# 5-Oxoproline

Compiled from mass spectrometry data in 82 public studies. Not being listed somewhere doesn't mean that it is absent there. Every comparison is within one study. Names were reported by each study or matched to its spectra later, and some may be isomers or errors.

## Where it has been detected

- blood plasma (Homo sapiens)  12 studies
- blood plasma (Mus musculus)  6 studies
- liver (Mus musculus)  5 studies
- blood serum (Mus musculus)  4 studies
- gastrocnemius muscle (Mus musculus)  4 studies
- blood serum (Homo sapiens)  3 studies
- feces (Mus musculus)  3 studies
- cerebrospinal fluid (Homo sapiens)  2 studies
- platelets (Homo sapiens)  2 studies
- red blood cells (Homo sapiens)  2 studies
- A375 cells (Homo sapiens)  2 studies
- cecal contents (Mus musculus)  2 studies
- lung (Mus musculus)  2 studies
- peritoneal macrophages (Mus musculus)  2 studies
- spleen (Mus musculus)  2 studies
- bone marrow-derived macrophages (Mus musculus)  2 studies
- feces (microbial community with Mus musculus)  2 studies
- whole animal (Caenorhabditis elegans)  1 study
- cultured cells (Escherichia coli)  1 study
- cultured cells (Fusobacterium nucleatum)  1 study
- latex (Hevea brasiliensis)  1 study
- liver (Homo sapiens)  1 study
- keratinocytes (Homo sapiens)  1 study
- melanoma cells (Homo sapiens)  1 study
- prostate (Homo sapiens)  1 study
- MCF7 cells (Homo sapiens)  1 study
- NCI/ADR-RES cells (Homo sapiens)  1 study
- induced neurons (Homo sapiens)  1 study
- MOLM-13 cells (Homo sapiens)  1 study
- CD8 CAR-T cells (Homo sapiens)  1 study
- feces (Homo sapiens)  1 study
- JHOC-5 cells (Homo sapiens)  1 study
- MDA-MB-453 cells (Homo sapiens)  1 study
- blood (Homo sapiens)  1 study
- A375-VR cells (Homo sapiens)  1 study
- SEM cells (Homo sapiens)  1 study
- urine (Homo sapiens)  1 study
- MDS-L cells (Homo sapiens)  1 study
- liver (Macaca fascicularis)  1 study
- hepatic portal vein serum (Macaca fascicularis)  1 study
- pupa (Megachile rotundata)  1 study
- cecal contents (Mesocricetus auratus)  1 study
- gut (Mus musculus)  1 study
- feces (Mus musculus with Bacteroides acidifaciens)  1 study
- feces (Mus musculus with Clostridia)  1 study
- feces (Mus musculus with Escherichia coli)  1 study
- glioblastoma neurospheres (Mus musculus)  1 study
- C2C12 myoblasts (Mus musculus)  1 study
- small intestine contents (Mus musculus)  1 study
- brown adipose tissue (Mus musculus)  1 study
- macrophages (Mus musculus)  1 study
- macrophages (Mus musculus with Homo sapiens)  1 study
- peritoneal macrophages (Mus musculus with Homo sapiens)  1 study
- red blood cells (Mus musculus)  1 study
- heart (Mus musculus)  1 study
- duodenum (Mus musculus)  1 study
- brain (Mus musculus)  1 study
- colon (Mus musculus)  1 study
- skeletal muscle (tibialis anterior) (Mus musculus)  1 study
- skeletal muscle (upper arm) (Mus musculus)  1 study
- 4T1 cells (Mus musculus)  1 study
- cecum (Mus musculus)  1 study
- cecum (Mus musculus with microbial community)  1 study
- blood CD8+ T cells (Mus musculus)  1 study
- spleen and lymph node CD8+ T cells (Mus musculus)  1 study
- hippocampus (Mus musculus)  1 study
- peripheral blood mononuclear cells (Mus musculus)  1 study
- spleen macrophages (Mus musculus)  1 study
- liver macrophages (Mus musculus)  1 study
- kidney (Mus musculus)  1 study
- CAR-T cells (Mus musculus)  1 study
- CD8 CAR-T cells (Mus musculus)  1 study
- bone marrow-derived macrophages (Mus musculus with Escherichia coli)  1 study
- 3T3-L1 cells (Mus musculus)  1 study
- liver (Rattus norvegicus)  1 study
- gut (microbial community with Mus musculus)  1 study
- small intestine contents (microbial community with Mus musculus)  1 study
- cecal contents (microbial community with Mus musculus)  1 study
- feces (microbial community with Homo sapiens)  1 study

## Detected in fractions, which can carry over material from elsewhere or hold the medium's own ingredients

- culture medium (Homo sapiens)  1 study

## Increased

- MDI differentiation day 2 vs undifferentiated, in mouse 3T3-L1 cells: 2.1× (n=3)
- MDI differentiation day 4 vs undifferentiated, in mouse 3T3-L1 cells: 6.1× (n=3)
- MDI differentiation day 8 vs undifferentiated, in mouse 3T3-L1 cells: 1.8× (n=3)
- day 7 of differentiation vs day 0, control siRNA, in mouse 3T3-L1 cells: 1.7× (n=3)
- dimethyl-α-KG vs none, Idh3b siRNA, day 7 of differentiation, in mouse 3T3-L1 cells: 2.1× (n=3)
- streptomycin treatment vs untreated, in cecal contents of adult C57BL/6 mice: 4.4× (n=4)
- DSS colitis (1.5% DSS for 5 days) vs control, in cecal contents of C57BL/6 mice: 7.2× (n=5)
- 4 °C vs 22 °C ambient temperature for 7 days, in cecal contents of mice: 1.7× (n=10)
- beta-thalassemia (Hbbth3/+) vs wild type, in liver macrophages from adult female mice: 2.7× (n=11)
- 4 °C without agitation vs 22 °C with agitation, day 7 of storage, in donated human platelet concentrates in plasma: 1.5× (n=8)
- melanized pupae vs red-eye pupae, in whole pupae of the alfalfa leafcutting bee Megachile rotundata: 2.3× (n=20)
- 42 days of cold storage vs 1 day, in leukodepleted packed red blood cells from healthy adult donors in ACD-A/AS-3 additive solution, cold-stored: 6.4× (n=6)
- I3IN002 vs DMSO, in human SEM B-ALL leukemia cells: 1.8× (n=3)

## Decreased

- Idh3b siRNA vs control siRNA, day 7 of differentiation, in mouse 3T3-L1 cells: 3.2× (n=3)
- vemurafenib-resistant vs parental, in human A375 melanoma cells: 1.6× (n=4)
- live E. coli (18 h) vs untreated, wild type, in bone marrow-derived macrophages differentiated in culture from mice: 1.5× (n=3)
- 14SM colonization vs germ-free, both on fiber-free diet, in cecal contents of BALB/c mice colonized with a 14-member synthetic human gut microbiota vs cecal contents of germ-free BALB/c mice: 2.1× (n=4)
- 14SM colonization vs germ-free, both on fiber-rich diet, in cecal contents of BALB/c mice colonized with a 14-member synthetic human gut microbiota vs cecal contents of germ-free BALB/c mice: 2.2× (n=4)
- Clostridia consortium colonization vs germ-free, in feces of germ-free C57BL/6 mice: 2.3× (n=4)
- Escherichia coli colonization vs germ-free, in feces of germ-free C57BL/6 mice: 2.2× (n=3)
- 8 Gy irradiation vs not irradiated, both after saline infusion, in stool of mice: 1.6× (n=4)
- 10 Gy irradiation vs not irradiated, both after iron dextran infusion, in stool of mice: 2.3× (n=4)
- high-fat high-sugar diet vs chow diet control, in hepatic portal vein blood serum of aged male cynomolgus macaques: 5.2× (n=3)